VPS16 – Vacuolar protein sorting-associated protein 16 homolog in Homo sapiens (entries 1 to 232 of 696)

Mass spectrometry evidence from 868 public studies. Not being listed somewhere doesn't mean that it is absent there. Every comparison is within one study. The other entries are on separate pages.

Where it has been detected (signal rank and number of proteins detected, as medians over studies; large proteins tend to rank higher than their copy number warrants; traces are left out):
• intestine; no. 250 of 2600 (1 study)
• intermediate monocytes; no. 750 of 4100 (1 study)
• pancreatic cancer cells; no. 1000 of 6300 (3 studies, 670 to 3300)
• CD34+ bone marrow cells; no. 880 of 4100 (1 study)
• iPSC-derived midbrain progenitor cells; no. 1100 of 6700 (1 study)
• high-grade glioma; no. 940 of 4600 (1 study)
• LGG275 astrocytoma cells; no. 1100 of 5300 (1 study)
• organotypic epidermis; no. 1300 of 6700 (1 study)
• iPSC-derived dopaminergic neurons; no. 1500 of 8800 (1 study)
• AML blasts; no. 1300 of 5800 (2 studies, 750 to 1900)
• B cells; no. 1200 of 4900 (2 studies, 1100 to 1400)
• MRC-5 cells (Homo sapiens with Simian adenovirus Y25 with Severe acute respiratory syndrome coronavirus 2); no. 1400 of 5900 (1 study)
• LS1034 cells; no. 1600 of 7900 (1 study)
• A549-ACE2 cells (Homo sapiens with Severe acute respiratory syndrome-related coronavirus); no. 1300 of 5700 (1 study)
• SK-MEL-147 cells; no. 1600 of 8000 (1 study)
• MEL202 R625G-DEG cells; no. 1600 of 7900 (1 study)
• prefrontal cortex; no. 1700 of 8500 (1 study)
• ECRF24 cells; no. 1000 of 3300 (1 study)
• H1944 cells; no. 930 of 2700 (1 study)
• NCI-H1975 cells; no. 1600 of 7900 (1 study)
• fibroblasts (Homo sapiens with human cytomegalovirus); no. 1500 of 6600 (1 study)
• metastatic pancreatic ductal adenocarcinoma tumor; no. 1500 of 7000 (1 study)
• pancreatic stroma; no. 1300 of 5300 (1 study)
• meibomian gland carcinoma cells; no. 1100 of 3800 (1 study)
• iPSC-derived microglia; no. 1300 of 4800 (4 studies, 1300 to 1400)
• D283 Med cells; no. 1800 of 9600 (1 study)
• cholangiocytes; no. 1700 of 7500 (1 study)
• pleura; no. 1400 of 5500 (1 study)
• medulloblastoma tumor; no. 1800 of 8300 (1 study)
• iPSC-derived astrocytes (Homo sapiens with JC polyomavirus); no. 1700 of 7600 (1 study)
• iPSC-derived macrophages; no. 1300 of 4500 (4 studies, 1100 to 1600)
• EGI-1 cells; no. 1500 of 5800 (1 study)
• gingival fibroblasts (Homo sapiens with Human alphaherpesvirus 1); no. 1500 of 5200 (1 study)
• internal thoracic artery endothelial cells; no. 1100 of 3000 (1 study)
• endothelial cells; no. 1400 of 4300 (1 study)
• BLM cells; no. 1800 of 7700 (1 study)
• endothelial colony forming cells; no. 1900 of 8300 (1 study)
• medulloblastoma; no. 1900 of 7700 (2 studies, 1700 to 2100)
• Ewing sarcoma cells; no. 1900 of 7300 (1 study)
• monocytes (Homo sapiens with Zika virus); no. 1200 of 2800 (1 study)
• osteoblasts; no. 1900 of 7100 (1 study)
• myospheres; no. 1100 of 2500 (1 study)
• lentoid bodies; no. 2100 of 8700 (1 study)
• HFFF-TERT fibroblasts (Homo sapiens with human cytomegalovirus); no. 1700 of 5800 (1 study)
• pancreatic neuroendocrine neoplasm; no. 1800 of 7000 (1 study)
• kidney tubular epithelial cells; no. 2100 of 9200 (1 study)
• bronchoalveolar lavage fluid; no. 1500 of 4600 (1 study)
• limbal epithelial stem cells; no. 1400 of 4100 (1 study)
• kidney tubules; no. 1600 of 5000 (1 study)
• monocytes; no. 1200 of 2800 (1 study)
• HFFF2 cells (Homo sapiens with Human betaherpesvirus 5); no. 1900 of 6800 (1 study)
• microglia; no. 1900 of 7200 (1 study)
• dermal microvascular endothelial cells; no. 1900 of 6700 (2 studies, 1300 to 2400)
• epithelial cells; no. 1200 of 2900 (1 study)
• white matter; no. 1700 of 5200 (2 studies, 1600 to 1700)
• patient-derived tumoroids; no. 1900 of 6600 (1 study)
• UPMD2 cells; no. 1300 of 3200 (1 study)
• MelJuSo cells; no. 1900 of 6700 (1 study)
• monocyte-derived macrophages; no. 1600 of 5000 (8 studies, middle half 1200 to 2100)
• SK-MEL-28 cells; no. 2400 of 11000 (1 study)
• HCT-15 cells; no. 1700 of 5400 (1 study)
• EA.hy926 cells; no. 2100 of 7900 (2 studies, 1800 to 2300)
• HL-60 cells; no. 1800 of 5700 (3 studies, 460 to 3000)
• monocyte-derived mature dendritic cells (Homo sapiens with Human alphaherpesvirus 1); no. 1500 of 3900 (1 study)
• hepatic stellate cells; no. 1900 of 6400 (1 study)
• liver sinusoidal endothelial cells; no. 2000 of 6800 (1 study)
• cortical organoids; no. 1700 of 4900 (4 studies, 1300 to 2200)
• soleus muscle; no. 1600 of 4700 (2 studies, 1300 to 2000)
• BJ fibroblasts; no. 1200 of 2500 (1 study)
• blood neutrophils; no. 1500 of 3900 (8 studies, middle half 1000 to 1700)
• RC-K8 cells; no. 2100 of 7800 (1 study)
• vertebra bone marrow; no. 1800 of 5400 (1 study)
• cultured breast cell line; no. 2000 of 6900 (1 study)
• Purkinje cells; no. 1400 of 3400 (1 study)
• CD34+ hematopoietic stem/progenitor cells; no. 2000 of 7000 (1 study)
• mature monocyte-derived dendritic cells (Homo sapiens with human herpesvirus 1); no. 1500 of 3800 (1 study)
• melanoma; no. 2100 of 7300 (3 studies, 1400 to 3100)
• brainstem; no. 1500 of 4000 (1 study)
• exocrine pancreas parenchyma; no. 1900 of 5900 (1 study)
• lung adenocarcinoma cells; no. 2100 of 7100 (2 studies, 1700 to 2400)
• colorectal cancer organoids; no. 2000 of 6300 (2 studies, 800 to 3100)
• TIG-3 cells; no. 2000 of 6700 (1 study)
• NB1 cells; no. 2300 of 8300 (2 studies, 1900 to 2600)
• SK-BR-3 cells; no. 1900 of 5600 (1 study)
• U251 cells; no. 2000 of 6600 (2 studies, 1800 to 2300)
• macrophages; no. 1500 of 3600 (2 studies, 1400 to 1600)
• cultured cancer cells; no. 2300 of 8300 (1 study)
• monocyte-derived mature dendritic cells (Homo sapiens with Human alphaherpesvirus 2); no. 1600 of 3900 (1 study)
• differentiated neurons; no. 1400 of 3200 (1 study)
• Hep3B2.1-7 cells; no. 2000 of 6600 (1 study)
• JeKo-1 cells; no. 1900 of 5500 (1 study)
• ES-2 cells; no. 1800 of 4800 (1 study)
• mature monocyte-derived dendritic cells (Homo sapiens with human herpesvirus 2); no. 1600 of 3800 (1 study)
• SW1463 cells; no. 2400 of 8600 (1 study)
• pelvis bone marrow; no. 1900 of 5500 (1 study)
• germinal vesicle oocytes; no. 2000 of 6000 (1 study)
• induced neurons; no. 2100 of 6700 (4 studies, 1600 to 2200)
• THP-1 macrophages (Homo sapiens with Vaccinia virus); no. 2200 of 7200 (1 study)
• HFFF2 cells; no. 2100 of 6700 (1 study)
• placenta barrier model; no. 2100 of 7000 (1 study)
• colon mucosa; no. 1600 of 4000 (2 studies, 610 to 2600)
• HFFF-TERT fibroblasts; no. 2100 of 6900 (2 studies, 2100 to 2200)
• fibroblasts (Homo sapiens with Human betaherpesvirus 5); no. 2100 of 6900 (1 study)
• MO3.13 cells; no. 1400 of 3200 (1 study)
• head and neck squamous cell carcinoma tumor; no. 2500 of 9200 (1 study)
• HFFF-TERT fibroblasts (Homo sapiens with Vaccinia virus); no. 2200 of 6900 (2 studies, 2100 to 2200)
• brain microvascular endothelial cells; no. 1800 of 4900 (5 studies, 1600 to 2100)
• PSN1 cells; no. 2500 of 8900 (1 study)
• iPSC-derived neurons; no. 2200 of 6900 (5 studies, 2100 to 2500)
• AsPC-1 cells; no. 2200 of 6700 (1 study)
• temporal cortex; no. 1800 of 4800 (2 studies, 1700 to 2000)
• subcutaneous adipose tissue; no. 1800 of 4800 (2 studies, 1400 to 2300)
• DAOY cells; no. 2000 of 5900 (2 studies, 1300 to 2800)
• blood platelets; no. 1600 of 3700 (2 studies, 1500 to 1700)
• hTERT RPE-1 cells; no. 2300 of 7800 (2 studies)
• MRC-5 cells; no. 1800 of 4700 (2 studies, 1400 to 2300)
• 2-cell embryo; no. 2100 of 6100 (1 study)
• thoracic aorta; no. 2200 of 6800 (1 study)
• dermal fibroblasts; no. 2000 of 5700 (9 studies, middle half 1800 to 2100)
• NCI-H1568 cells; no. 2300 of 7200 (1 study)
• platelets; no. 1600 of 3500 (3 studies, 1300 to 1700)
• tumor; no. 2100 of 6200 (1 study)
• iPSC-derived neuronal cells; no. 2400 of 7600 (1 study)
• MFM223 and MDA-MB-231 cells; no. 2200 of 6900 (1 study)
• T47D cells; no. 1900 of 4800 (7 studies, 1600 to 2200)
• dental pulp stem cells; no. 1800 of 4400 (1 study)
• neutrophils; no. 1500 of 3200 (3 studies, 1300 to 1600)
• iPSC-derived cortical neurons; no. 2000 of 5500 (2 studies, 1200 to 2800)
• Ramos cells; no. 2200 of 6600 (3 studies, 2200 to 2600)
• SNU-423 cells; no. 2200 of 6600 (1 study)
• NIH:OVCAR-3 cells; no. 1900 of 4900 (1 study)
• 1321N1 cells; no. 2800 of 11000 (1 study)
• LNCaP AI cells; no. 2200 of 6700 (1 study)
• cortical plate; no. 1400 of 2600 (1 study)
• A549-hACE2 cells (Homo sapiens with Severe acute respiratory syndrome coronavirus 2); no. 2200 of 6700 (1 study)
• UPMM3 cells; no. 1600 of 3200 (1 study)
• iPSC-derived astrocytes; no. 2300 of 6800 (4 studies, 1800 to 2700)
• valve interstitial cells; no. 2400 of 7600 (1 study)
• adrenal gland; no. 2300 of 6900 (2 studies, 2200 to 2400)
• CCRF-CEM cells; no. 1700 of 3600 (1 study)
• hCMEC/D3 cells; no. 2100 of 5500 (2 studies, 1700 to 2400)
• iPSC-derived myoblasts; no. 2100 of 5700 (1 study)
• ACHN cells; no. 1600 of 3400 (1 study)
• KURAMOCHI cells; no. 2000 of 5100 (1 study)
• parietal cortex; no. 1700 of 3700 (1 study)
• Caki-2 cells; no. 1600 of 3300 (1 study)
• articular chondrocytes; no. 2400 of 7200 (1 study)
• renal proximal tubular epithelial cells; no. 2400 of 7500 (1 study)
• cardiac microtissue; no. 1600 of 3300 (1 study)
• UPMM2 cells; no. 1500 of 3000 (1 study)
• KBM-7 cells; no. 2400 of 7500 (1 study)
• NALM-6 cells; no. 2500 of 8100 (1 study)
• U1 cells (Homo sapiens with Human immunodeficiency virus 1); no. 2200 of 6400 (1 study)
• mature monocyte-derived dendritic cells; no. 1700 of 3800 (1 study)
• LOUCY cells; no. 1700 of 3600 (1 study)
• BT-549 cells; no. 2300 of 7000 (3 studies, 2000 to 3200)
• pancreatic tumor; no. 2600 of 8200 (2 studies, 2100 to 3000)
• LX-2 cells; no. 2400 of 7300 (2 studies, 2300 to 2500)
• renal proximal tubular epithelial cells (Homo sapiens with BK polyomavirus); no. 2400 of 7500 (1 study)
• substantia nigra; no. 2000 of 5000 (2 studies, 1800 to 2200)
• PEER cells; no. 1600 of 3400 (1 study)
• KM12 cells; no. 2300 of 6700 (1 study)
• SCaBER cells; no. 2100 of 5400 (1 study)
• thyroid gland; no. 1800 of 4100 (2 studies, 1600 to 2100)
• MCF7 and T47D cells; no. 2500 of 7400 (1 study)
• peripheral blood mononuclear cells; no. 2200 of 6100 (4 studies, 1600 to 2800)
• bone marrow mesenchymal stem cells; no. 2100 of 5500 (2 studies, 2000 to 2300)
• T2 cells; no. 2000 of 4700 (1 study)
• skeletal muscle fibers; no. 1600 of 3200 (1 study)
• MNT-1 cells; no. 2200 of 5800 (2 studies, 1300 to 3000)
• olfactory bulb; no. 1700 of 3300 (1 study)
• peripheral blood leukemia cells; no. 2200 of 5600 (3 studies, 2000 to 2400)
• PC-3 cells; no. 2300 of 6400 (9 studies, middle half 1700 to 2600)
• low-density neutrophils; no. 1600 of 3200 (1 study)
• OVCAR-3 cells; no. 2500 of 7300 (3 studies, 460 to 3700)
• CD4+ CAR-T cells; no. 2100 of 5100 (1 study)
• kidney cortex; no. 2000 of 4600 (2 studies, 1400 to 2500)
• pericytes; no. 2300 of 6500 (1 study)
• HT-29 cells; no. 2500 of 7500 (5 studies, 2000 to 3400)
• A549-hACE2 cells; no. 2400 of 6700 (1 study)
• skin organoid epidermis; no. 2400 of 7100 (1 study)
• cortical neurons; no. 1400 of 2200 (1 study)
• cerebral organoids; no. 2400 of 6800 (5 studies, 1800 to 3500)
• monocyte-derived mature dendritic cells; no. 1800 of 3900 (1 study)
• HMy2.C1R cells; no. 2600 of 7700 (1 study)
• hippocampal graft (Homo sapiens with Mus musculus); no. 2500 of 7600 (1 study)
• fibroblasts (Homo sapiens with Murine respirovirus); no. 2500 of 7300 (1 study)
• HFFF-TERT fibroblasts (Homo sapiens with Human betaherpesvirus 5); no. 2400 of 7000 (2 studies, 2400 to 2500)
• lung tumor; no. 2200 of 5700 (4 studies, 1900 to 2500)
• BT-474 cells; no. 2200 of 5800 (4 studies, 2000 to 2700)
• iPSC-derived retinal pigment epithelium; no. 2600 of 7600 (1 study)
• LPS141 cells; no. 2400 of 6600 (1 study)
• right atrial appendage; no. 1800 of 3900 (1 study)
• GAMG cells; no. 2500 of 7000 (2 studies, 1800 to 3200)
• BxPC-3 cells; no. 1700 of 3400 (2 studies)
• mesenchymal stem cells; no. 2000 of 4800 (4 studies, 1500 to 2300)
• HCCLM3 cells; no. 2200 of 5800 (1 study)
• TEX cells; no. 2400 of 6800 (1 study)
• HUVEC; no. 2400 of 6500 (5 studies, 2100 to 3100)
• 92-1 cells; no. 1600 of 2900 (1 study)
• HaCaT cells; no. 2700 of 8400 (3 studies, 2600 to 3400)
• iPSC-derived cardioids; no. 2000 of 4600 (1 study)
• giant cell tumor of bone cells; no. 2500 of 7000 (1 study)
• frontal cortex; no. 2100 of 5100 (2 studies, 1500 to 2700)
• synovial fibroblasts; no. 2300 of 6000 (1 study)
• skull bone marrow; no. 2000 of 4300 (1 study)
• mobilized peripheral blood CD34+ cells; no. 2700 of 8300 (1 study)
• myoblasts (Homo sapiens with Zika virus); no. 1700 of 3300 (1 study)
• Tig120 fibroblasts; no. 1800 of 3500 (1 study)
• skeletal muscle myotubes; no. 1700 of 3400 (2 studies, 1600 to 1800)
• ovarian clear cell carcinoma cells; no. 2300 of 6100 (1 study)
• skin-derived mast cells; no. 1900 of 4100 (1 study)
• umbilical vein endothelial cells; no. 2300 of 5900 (3 studies, 1900 to 3600)
• T cells; no. 2100 of 5100 (3 studies, 1900 to 3000)
• OVSAHO cells; no. 2100 of 5000 (1 study)
• A431 cells; no. 2700 of 8000 (2 studies, 1600 to 3800)
• KARPAS-45 cells; no. 1800 of 3400 (1 study)
• T24 cells; no. 2300 of 5700 (3 studies, 1300 to 2600)
• Panc 10.05 cells; no. 2200 of 5500 (1 study)
• IGROV1 cells; no. 2200 of 5200 (1 study)
• Jurkat cells; no. 2400 of 6500 (14 studies, middle half 1800 to 3000)
• SH-SY5Y cells; no. 2600 of 7500 (13 studies, middle half 2400 to 2900)
• differentiated neural progenitor cells; no. 2300 of 5900 (1 study)
• COR-L24 cells; no. 2800 of 8500 (1 study)
• luminal progenitor cells; no. 2300 of 5800 (1 study)
• OCI-AML5 cells; no. 2300 of 5900 (1 study)
• bronchial epithelial cells; no. 2300 of 5500 (1 study)
• brain; no. 2200 of 5100 (3 studies, 1500 to 2600)
• ME-1 cells; no. 2300 of 5800 (1 study)
• CD4+CCR6+ T cells; no. 2200 of 5000 (1 study)
• iPSC-derived cardiac cells; no. 2500 of 6800 (1 study)
• NB4 cells; no. 2100 of 4900 (2 studies, 1700 to 2600)